Sphingomyelin phosphodiesterase acid like 3B (SMPDL3B) in Sus scrofa

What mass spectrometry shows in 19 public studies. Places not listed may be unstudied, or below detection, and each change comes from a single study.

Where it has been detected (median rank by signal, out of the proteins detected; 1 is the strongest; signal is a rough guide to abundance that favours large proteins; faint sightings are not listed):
ileal contents: #18 of 270 (1 study)
blood plasma: #170 of 1000 (1 study)
endometrium: #410 of 5100 (1 study)
anterior pituitary cells: #720 of 6400 (1 study)
bladder urothelium: #240 of 490 (1 study)
sperm: #600 of 1800 (1 study)
skeletal muscle: #470 of 780 (1 study)
left atrium: #1300 of 5200 (1 study)
duodenum: #1200 of 3500 (1 study)
kidney: #1200 of 3300 (1 study)
fermented sausage (Sus scrofa with Lactococcus lactis): #920 of 1900 (1 study)
right atrium: #1600 of 5200 (1 study)
jejunum: #1400 of 3500 (1 study)
vocal fold: #1100 of 1600 (1 study)
skeletal muscle: #1800 of 3000 (1 study)
left ventricle: #2400 of 5000 (1 study)
cecum: #2100 of 3500 (1 study)
liver: #2300 of 3700 (2 studies, 870 to 3700)
distal colon: #2200 of 3200 (1 study)
right ventricle: #2900 of 5000 (1 study)

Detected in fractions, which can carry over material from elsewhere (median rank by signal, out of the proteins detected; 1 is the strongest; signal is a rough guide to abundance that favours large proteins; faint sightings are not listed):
milk, extracellular vesicles: #73 of 280 (1 study)
blood plasma, depleted of abundant proteins: #250 of 1100 (1 study)

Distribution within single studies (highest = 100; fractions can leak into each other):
left atrium 100, right atrium 64, left ventricle 28, right ventricle 16

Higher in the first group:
longissimus dorsi muscle of large-body Lijiang pigs; 6 months vs 0 months old, large-body Lijiang pigs: 5.2x (n=3)
longissimus dorsi muscle of small-body Lijiang pigs; 6 months vs 0 months old, small-body Lijiang pigs: 4.5x (n=3)

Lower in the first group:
blood plasma of female Yorkshire pigs depleted of abundant proteins, 36 h into the experiment; abdominal sepsis with early APRV vs sham laparotomy: 1.7x (n=4)
jejunum of 7-day-old piglets; PEDV infection vs uninfected control: 2.1x (n=7)

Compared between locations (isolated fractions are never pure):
gastrointestinal mucus of adult pig; jejunum vs proximal colon: 1.4x higher (n=3)
heart tissue biopsies of pigs; left atrium vs left ventricle: 3.4x higher (n=3)
heart tissue biopsies of pigs; right atrium vs right ventricle: 3.7x higher (n=3)